## TRIM28 – Transcription intermediary factor 1-beta in Homo sapiens (entries 1 to 290 of 1451)

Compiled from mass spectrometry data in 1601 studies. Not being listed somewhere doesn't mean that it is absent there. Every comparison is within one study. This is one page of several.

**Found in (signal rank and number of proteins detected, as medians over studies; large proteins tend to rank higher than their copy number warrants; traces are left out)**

  naive pluripotent stem cells [no. 20 of 4300 (1 study)]
  1321N1 cells [no. 50 of 11000 (1 study)]
  iPSC-derived neuronal cells [no. 49 of 7600 (1 study)]
  H9 embryonic stem cells [no. 45 of 4600 (1 study)]
  UT-7 cells [no. 52 of 5900 (1 study)]
  trophectoderm-like cells [no. 64 of 8600 (1 study)]
  neurons [no. 53 of 5800 (1 study)]
  telencephalic organoids [no. 55 of 5900 (1 study)]
  iPSC-derived cardiac cells [no. 60 of 6800 (1 study)]
  HEK293A cells [no. 48 of 4400 (1 study)]
  HEK293 Flp-In cells [no. 67 of 8400 (1 study)]
  KM12L4a cells [no. 55 of 5600 (1 study)]
  stem cell-derived cerebral organoids [no. 55 of 5600 (1 study)]
  gastric cancer cell lines [no. 64 of 7500 (1 study)]
  iPS cells [no. 44 of 3400 (5 studies, 35 to 230)]
  SET-2 cells [no. 59 of 5900 (1 study)]
  B-ALL cells [no. 33 of 1800 (1 study)]
  HEL cells [no. 58 of 5500 (1 study)]
  double-positive cells [no. 61 of 5800 (1 study)]
  mammary epithelial and breast cancer cell lines [no. 55 of 4300 (1 study)]
  giant cell tumor of bone cells [no. 73 of 7000 (1 study)]
  MCF7 and T47D cells [no. 75 of 7400 (1 study)]
  acute myeloid leukemia cells [no. 58 of 4300 (1 study)]
  ML-2 cells [no. 73 of 5800 (1 study)]
  induced pluripotent stem cells [no. 80 of 7000 (20 studies, middle half 52 to 120)]
  HPB-ALL cells [no. 55 of 3200 (1 study)]
  HEL92.1.7 cells [no. 74 of 5800 (1 study)]
  RS4;11 cells [no. 74 of 5800 (1 study)]
  WaGa cells (Homo sapiens with Merkel cell polyomavirus) [no. 63 of 4200 (1 study)]
  Hep3B2.1-7 cells [no. 80 of 6600 (1 study)]
  OMM2.3 cells [no. 57 of 3300 (1 study)]
  medulloblastoma [no. 90 of 7700 (2 studies, 80 to 99)]
  HEK293T cells (Homo sapiens with Human immunodeficiency virus 1) [no. 29 of 800 (1 study)]
  WM-266-4 cells [no. 51 of 2500 (1 study)]
  iPSC-derived neural cells [no. 95 of 8300 (1 study)]
  EOL-1 cells [no. 80 of 5900 (1 study)]
  differentiated neural progenitor cells [no. 81 of 5900 (1 study)]
  D283 Med cells [no. 100 of 9600 (1 study)]
  LOUCY cells [no. 66 of 3600 (1 study)]
  embryonic stem cells [no. 92 of 7100 (6 studies, 57 to 160)]
  ALL-SIL cells [no. 63 of 3300 (1 study)]
  JJN-3 cells [no. 100 of 8400 (1 study)]
  cerebral organoids [no. 82 of 5400 (9 studies, middle half 77 to 170)]
  cortical plate [no. 57 of 2600 (1 study)]
  MOLT-4 cells [no. 84 of 5600 (2 studies, 46 to 120)]
  lentoid bodies [no. 100 of 8700 (1 study)]
  PEER cells [no. 66 of 3400 (1 study)]
  LM2 cells [no. 98 of 7400 (1 study)]
  fibroblasts (Homo sapiens with Human betaherpesvirus 5) [no. 95 of 6900 (1 study)]
  MDA-MB-468 cells [no. 86 of 5600 (5 studies, 42 to 100)]
  pluripotent stem cells [no. 87 of 5600 (1 study)]
  Ewing sarcoma cells [no. 100 of 7300 (1 study)]
  OCI-AML5 cells [no. 90 of 5900 (1 study)]
  T-ALL cells [no. 82 of 4800 (2 studies, 59 to 100)]
  medulloblastoma tumor [no. 110 of 8300 (1 study)]
  PeTa cells [no. 72 of 3700 (1 study)]
  CCRF-CEM cells [no. 72 of 3600 (1 study)]
  NCI-H660 cells [no. 120 of 9500 (1 study)]
  NCM460 cells [no. 44 of 1300 (1 study)]
  A2780 cells [no. 95 of 6100 (4 studies, 56 to 190)]
  SK-N-SH cells (Homo sapiens with Severe acute respiratory syndrome coronavirus 2) [no. 83 of 4600 (1 study)]
  MO3.13 cells [no. 52 of 1800 (4 studies, 41 to 170)]
  neural stem cells [no. 110 of 8400 (2 studies, 100 to 120)]
  SK-N-SH cells [no. 71 of 3300 (1 study)]
  KG-1 cells [no. 96 of 6000 (1 study)]
  TIG-3 cells [no. 100 of 6700 (1 study)]
  Flp-In 293 cells [no. 110 of 7700 (1 study)]
  Patu-T cells [no. 66 of 2800 (1 study)]
  SCC13 cells [no. 83 of 4400 (1 study)]
  CHP-212 cells [no. 55 of 1900 (1 study)]
  HEK293T cells (Homo sapiens with Human immunodeficiency virus 2) [no. 36 of 820 (1 study)]
  Huh7 cells (Homo sapiens with SARS coronavirus) [no. 100 of 6500 (1 study)]
  Flp-In T-REx 293 cells [no. 120 of 8300 (1 study)]
  P12-ICHIKAWA cells [no. 74 of 3300 (1 study)]
  neural stem cell spheroids [no. 66 of 2600 (1 study)]
  CD34+ hematopoietic stem/progenitor cells [no. 110 of 7000 (1 study)]
  LS180 cells [no. 140 of 11000 (1 study)]
  peripheral blood leukocytes [no. 83 of 4100 (1 study)]
  prostate tumor orthograft (Homo sapiens with Mus musculus) [no. 71 of 3000 (1 study)]
  HSMM-C3 cells [no. 84 of 4100 (1 study)]
  RERF-LC-KJ cells [no. 75 of 3300 (1 study)]
  HFFF-TERT fibroblasts (Homo sapiens with Human betaherpesvirus 5) [no. 110 of 7000 (2 studies, 92 to 130)]
  ME-1 cells [no. 100 of 5800 (1 study)]
  neural progenitor cells [no. 100 of 5700 (5 studies, 38 to 270)]
  KBM-7 cells [no. 120 of 7500 (1 study)]
  451Lu cells [no. 84 of 4000 (1 study)]
  SW480 and SW620 cells [no. 81 of 3700 (1 study)]
  NALM-6 cells [no. 120 of 8100 (1 study)]
  ovarian clear cell carcinoma cells [no. 110 of 6100 (1 study)]
  MD55A3 cells [no. 120 of 7700 (1 study)]
  KYSE-270 cells [no. 120 of 8300 (1 study)]
  iPSC-derived neurons [no. 110 of 6800 (6 studies, 15 to 380)]
  embryoid bodies [no. 120 of 7200 (1 study)]
  COR-L24 cells [no. 130 of 8500 (1 study)]
  DAOY cells [no. 110 of 5900 (2 studies, 72 to 140)]
  HK-2 cells (Homo sapiens with Severe acute respiratory syndrome coronavirus 2) [no. 92 of 4300 (1 study)]
  epithelial cells [no. 75 of 2900 (1 study)]
  U1 cells (Homo sapiens with Human immunodeficiency virus 1) [no. 110 of 6400 (1 study)]
  iPSC-derived podocytes [no. 83 of 3400 (1 study)]
  TEX cells [no. 120 of 6800 (1 study)]
  H1975 cells [no. 79 of 3000 (1 study)]
  MCF7 cells [no. 92 of 4100 (38 studies, middle half 71 to 130)]
  Huh7 cells (Homo sapiens with MERS coronavirus) [no. 120 of 6900 (1 study)]
  IGROV1 cells [no. 110 of 5200 (1 study)]
  AGS cells [no. 110 of 5300 (3 studies, 69 to 130)]
  HSC-6 cells [no. 85 of 3200 (1 study)]
  OPM-2 cells [no. 140 of 8100 (1 study)]
  iPSC-derived cardiomyocyte differentiation culture [no. 99 of 4400 (1 study)]
  Panc 10.05 cells [no. 110 of 5500 (1 study)]
  SK-MEL-28 cells [no. 130 of 7000 (2 studies, 94 to 160)]
  C-28/I2 cells [no. 93 of 3800 (1 study)]
  1BR3-hTERT cells [no. 130 of 7400 (1 study)]
  Calu-3 cells [no. 130 of 7400 (2 studies, 100 to 160)]
  KG-1a cells [no. 120 of 6000 (1 study)]
  Huh7 cells (Homo sapiens with Severe acute respiratory syndrome coronavirus 2) [no. 120 of 5900 (2 studies, 95 to 140)]
  iPSC-derived retinal pigment epithelium [no. 130 of 7600 (1 study)]
  22Rv1 cells [no. 110 of 5100 (9 studies, middle half 96 to 180)]
  OCI-AML2 cells [no. 110 of 5200 (2 studies, 94 to 130)]
  astrocytes (Homo sapiens with Human immunodeficiency virus 1 with Severe acute respiratory syndrome coronavirus 2) [no. 120 of 5600 (1 study)]
  ventricular zone [no. 79 of 2600 (1 study)]
  KM12C cells [no. 130 of 6800 (1 study)]
  SW620 cells [no. 110 of 5000 (6 studies, 75 to 240)]
  Mono-Mac-6 cells [no. 120 of 6000 (1 study)]
  cortical organoids [no. 110 of 4800 (5 studies, 85 to 190)]
  LM3 cells [no. 120 of 5300 (1 study)]
  PLB-985 cells [no. 120 of 5900 (1 study)]
  HSB-2 cells [no. 92 of 3300 (1 study)]
  tumor [no. 130 of 6200 (1 study)]
  Kasumi-1 cells [no. 110 of 4500 (3 studies, 86 to 120)]
  SW480 cells [no. 130 of 6500 (9 studies, middle half 80 to 150)]
  brainstem organoids [no. 88 of 3000 (1 study)]
  RMG-1 cells [no. 81 of 2500 (1 study)]
  BeWo b30 cells [no. 100 of 4000 (1 study)]
  CD34+ bone marrow cells [no. 100 of 4100 (1 study)]
  LS1034 cells [no. 140 of 7900 (1 study)]
  Ewing sarcoma xenograft tumors (Homo sapiens with Mus musculus) [no. 120 of 5600 (1 study)]
  293T cells (Homo sapiens with Severe acute respiratory syndrome coronavirus 2) [no. 140 of 7600 (1 study)]
  iPSC-derived myoblasts [no. 120 of 5700 (1 study)]
  SKOV3-IP1 cells [no. 130 of 6300 (1 study)]
  SCC-25 cells [no. 94 of 3300 (1 study)]
  cancer cell lines [no. 140 of 6900 (2 studies, 130 to 140)]
  LNCaP cells [no. 120 of 5000 (8 studies, middle half 71 to 150)]
  thymus [no. 92 of 3100 (1 study)]
  MM6 cells [no. 130 of 5900 (1 study)]
  LP-1 cells [no. 150 of 8100 (1 study)]
  GP2d cells [no. 130 of 6200 (1 study)]
  hESC-derived organoids [no. 140 of 7200 (1 study)]
  EA.hy926 cells [no. 150 of 7900 (2 studies, 98 to 200)]
  RH36 cells [no. 110 of 4300 (1 study)]
  HMC3 cells [no. 150 of 8100 (2 studies, 120 to 180)]
  SD-1 cells [no. 130 of 5700 (1 study)]
  MKL-1 cells (Homo sapiens with Merkel cell polyomavirus) [no. 110 of 3900 (1 study)]
  SK-N-SH cells (Homo sapiens with Japanese encephalitis virus) [no. 97 of 3200 (1 study)]
  THP-1 cells (Homo sapiens with Semliki Forest virus) [no. 120 of 4900 (1 study)]
  OKF6/TERT1 cells [no. 110 of 4100 (1 study)]
  HFFF2 cells (Homo sapiens with Human betaherpesvirus 5) [no. 140 of 6800 (1 study)]
  KM12SM cells [no. 140 of 6700 (1 study)]
  pluripotent stem cell-derived neurons [no. 110 of 4100 (1 study)]
  Expi293F cells [no. 100 of 3400 (1 study)]
  92-1 cells [no. 95 of 2900 (1 study)]
  PL-21 cells [no. 130 of 5700 (1 study)]
  SK-N-SH cells (Homo sapiens with West Nile virus) [no. 100 of 3200 (1 study)]
  MOLT-16 cells [no. 100 of 3400 (1 study)]
  KARPAS-45 cells [no. 100 of 3400 (1 study)]
  BT-474 cells [no. 140 of 5800 (4 studies, 130 to 260)]
  VCaP cells [no. 140 of 6300 (2 studies, 110 to 180)]
  Calu-3 cells (Homo sapiens with Severe acute respiratory syndrome coronavirus 2) [no. 160 of 7400 (4 studies, 65 to 180)]
  LUHMES cells [no. 120 of 4700 (2 studies, 45 to 200)]
  astrocytes (Homo sapiens with Severe acute respiratory syndrome coronavirus 2) [no. 140 of 5600 (1 study)]
  HL-60 cells [no. 120 of 4600 (6 studies, 77 to 670)]
  LS174T cells [no. 130 of 4700 (2 studies, 120 to 130)]
  HFFF-TERT fibroblasts [no. 150 of 6900 (2 studies, 120 to 180)]
  HFFF-TERT fibroblasts (Homo sapiens with Vaccinia virus) [no. 150 of 6900 (2 studies, 130 to 180)]
  HUVEC-CS cells [no. 140 of 5900 (1 study)]
  PC-3 cells [no. 130 of 5200 (9 studies, middle half 110 to 210)]
  IMR-32 cells [no. 100 of 3200 (1 study)]
  SH-SY5Y cells [no. 160 of 7100 (16 studies, middle half 110 to 210)]
  A-498 cells [no. 140 of 5300 (2 studies, 95 to 180)]
  N/TERT-1 keratinocytes [no. 160 of 6900 (1 study)]
  SIG-M5 cells [no. 140 of 5800 (1 study)]
  AC16 cells (Homo sapiens with Severe acute respiratory syndrome coronavirus 2) [no. 120 of 4400 (1 study)]
  T2 cells [no. 130 of 4700 (1 study)]
  urothelial tumor cells [no. 120 of 3700 (1 study)]
  urothelial tumoroids [no. 120 of 3800 (1 study)]
  T-REx-293 cells [no. 160 of 7100 (2 studies, 90 to 230)]
  brain endothelial cells [no. 180 of 8500 (1 study)]
  pancreatic duct-like organoids [no. 140 of 5200 (2 studies, 110 to 160)]
  HEK293 cells [no. 140 of 5300 (54 studies, middle half 93 to 210)]
  2102Ep cells [no. 110 of 3200 (1 study)]
  MEG-01 cells [no. 160 of 7300 (2 studies, 67 to 260)]
  NCI-H838 cells [no. 110 of 3100 (1 study)]
  pancreatic neuroendocrine neoplasm [no. 160 of 7000 (1 study)]
  293T cells [no. 140 of 5400 (2 studies, 120 to 160)]
  ABC-1 cells [no. 110 of 3300 (1 study)]
  NIH:OVCAR-3 cells [no. 140 of 4900 (1 study)]
  SU.86.86 cells [no. 180 of 7900 (1 study)]
  SNU-475 cells [no. 63 of 1000 (1 study)]
  1411H cells [no. 90 of 2100 (1 study)]
  NT2-D1 cells [no. 140 of 4800 (1 study)]
  A375R cells [no. 150 of 5600 (1 study)]
  fibroblasts (Homo sapiens with Murine respirovirus) [no. 170 of 7300 (1 study)]
  prostate tumor xenograft [no. 78 of 1500 (1 study)]
  HCT116 cells [no. 140 of 5100 (34 studies, middle half 100 to 200)]
  NCI-H1975 cells [no. 150 of 5500 (2 studies, 72 to 230)]
  A549 cells (Homo sapiens with Human adenovirus C serotype 5) [no. 150 of 5600 (1 study)]
  HCT-15 cells [no. 160 of 5900 (2 studies, 50 to 260)]
  naive T cells [no. 150 of 5400 (1 study)]
  liver endothelial cells [no. 190 of 8400 (1 study)]
  HLE-B3 cells [no. 140 of 4600 (1 study)]
  pericytes (Homo sapiens with Human immunodeficiency virus 1 with Severe acute respiratory syndrome coronavirus 2) [no. 170 of 6500 (1 study)]
  LNCaP AI cells [no. 170 of 6700 (1 study)]
  choroid plexus organoids [no. 170 of 6300 (1 study)]
  OCI-AML3 cells [no. 140 of 4300 (3 studies, 88 to 250)]
  cardiac endothelial cells [no. 190 of 8400 (1 study)]
  HAP1 cells [no. 180 of 7000 (12 studies, middle half 120 to 220)]
  kidney organoids [no. 130 of 3800 (2 studies, 63 to 200)]
  SK-MEL-2 cells [no. 170 of 6600 (1 study)]
  RKO cells [no. 150 of 5200 (9 studies, middle half 94 to 170)]
  UPMM3 cells [no. 120 of 3200 (1 study)]
  KM12 cells [no. 160 of 5500 (2 studies, 67 to 250)]
  pericytes (Homo sapiens with Severe acute respiratory syndrome coronavirus 2) [no. 170 of 6500 (1 study)]
  HBLAK cells [no. 100 of 2400 (1 study)]
  GSC456 glioblastoma stem cells [no. 180 of 7000 (1 study)]
  THP-1 macrophages (Homo sapiens with Vaccinia virus) [no. 180 of 7200 (1 study)]
  mesangial cells [no. 180 of 6800 (1 study)]
  spleen [no. 120 of 3200 (1 study)]
  A375 cells [no. 160 of 5600 (16 studies, middle half 120 to 220)]
  Huh7 cells [no. 180 of 6500 (14 studies, middle half 110 to 310)]
  SUP-T1 cells [no. 110 of 2700 (2 studies, 90 to 140)]
  U-937 cells [no. 160 of 4900 (7 studies, 120 to 260)]
  THP-1 cells [no. 150 of 4400 (18 studies, middle half 86 to 240)]
  cultured cancer cells [no. 200 of 8300 (1 study)]
  HFFF-TERT fibroblasts (Homo sapiens with human cytomegalovirus) [no. 170 of 5800 (1 study)]
  PC-3 and PC-3M cells [no. 110 of 2600 (1 study)]
  WM239A cells [no. 190 of 7200 (1 study)]
  MAST109 cells [no. 210 of 8700 (1 study)]
  SNU-C5 cells (Homo sapiens with Escherichia coli) [no. 220 of 9100 (1 study)]
  blood outgrowth endothelial cells [no. 210 of 8300 (1 study)]
  CHME3 cells [no. 140 of 3800 (1 study)]
  SNU-C5 cells [no. 200 of 8000 (1 study)]
  urothelial cells (Homo sapiens with BK polyomavirus) [no. 200 of 7500 (1 study)]
  Caco-2 cells (Homo sapiens with Severe acute respiratory syndrome coronavirus 2) [no. 160 of 5100 (4 studies, 120 to 310)]
  fibroblasts (Homo sapiens with human cytomegalovirus) [no. 180 of 6600 (1 study)]
  A549-ACE2 cells [no. 170 of 5700 (3 studies, 160 to 350)]
  LNCaP-abl cells [no. 99 of 1900 (1 study)]
  NLF cells [no. 140 of 3600 (1 study)]
  HCCLM3 cells [no. 180 of 5800 (1 study)]
  ChiPS4 cells [no. 140 of 3900 (1 study)]
  urothelial cells [no. 200 of 7500 (1 study)]
  PNT1A cells [no. 170 of 5300 (1 study)]
  OVSAHO cells [no. 170 of 5000 (1 study)]
  HCC827 cells [no. 160 of 4500 (2 studies, 70 to 250)]
  A549-hACE2 cells [no. 200 of 6700 (1 study)]
  SUIT-2.028 cells [no. 100 of 1700 (1 study)]
  UPMM2 cells [no. 130 of 3000 (1 study)]
  UPMD2 cells [no. 140 of 3200 (1 study)]
  SK-OV-3 cells [no. 140 of 3400 (6 studies, 99 to 370)]
  TT cells [no. 220 of 8100 (1 study)]
  DKFZ-BT66 cells [no. 180 of 5700 (1 study)]
  H226 cells [no. 140 of 3100 (1 study)]
  kidney endothelial cells [no. 230 of 8500 (1 study)]
  hematopoietic stem cells [no. 150 of 3500 (1 study)]
  lung endothelial cells [no. 230 of 8500 (1 study)]
  renal proximal tubular epithelial cells (Homo sapiens with BK polyomavirus) [no. 220 of 7500 (1 study)]
  MV4-11 cells [no. 200 of 6300 (6 studies, 65 to 390)]
  A549-hACE2 cells (Homo sapiens with Severe acute respiratory syndrome coronavirus 2) [no. 210 of 6700 (1 study)]
  HGEK-16 gingival keratinocytes (Homo sapiens with Aggregatibacter aphrophilus with Aggregatibacter actinomycetemcomitans) [no. 140 of 3300 (1 study)]
  NCH82 cells [no. 130 of 2600 (1 study)]
  iPSC-derived cortical neurons [no. 190 of 5500 (2 studies, 140 to 230)]
  SNU-423 cells [no. 210 of 6600 (1 study)]
  MelJuSo cells [no. 180 of 5000 (2 studies)]
  Mast97 cells [no. 240 of 8700 (1 study)]
  Huh1 cells [no. 200 of 5900 (2 studies, 100 to 290)]
  memory T cells [no. 190 of 5500 (1 study)]
  glioma stem cells [no. 220 of 7000 (3 studies, 130 to 240)]
  HPNE cells [no. 180 of 4900 (1 study)]
  ovarian carcinoma [no. 170 of 4400 (1 study)]
  SK-MEL-147 cells [no. 230 of 8000 (1 study)]
  QBI-293 cells [no. 220 of 7000 (1 study)]
  SW1990 cells [no. 220 of 7000 (1 study)]
  HGEK-16 gingival keratinocytes [no. 140 of 3100 (1 study)]
  NCI-H929 cells [no. 240 of 8500 (1 study)]
  renal proximal tubular epithelial cells [no. 230 of 7500 (1 study)]
  peripheral blood mononuclear cells [no. 200 of 5900 (5 studies, 150 to 850)]
  JeKo-1 cells [no. 200 of 5500 (1 study)]
  frontal lobe [no. 140 of 3000 (1 study)]
  patient-derived glioblastoma cells [no. 170 of 4100 (1 study)]
  JHOC-5 cells [no. 220 of 6900 (2 studies, 210 to 230)]
  UM-UC-3 cells [no. 170 of 4100 (2 studies, 120 to 220)]
  aortic endothelial cells [no. 210 of 6100 (2 studies, 180 to 230)]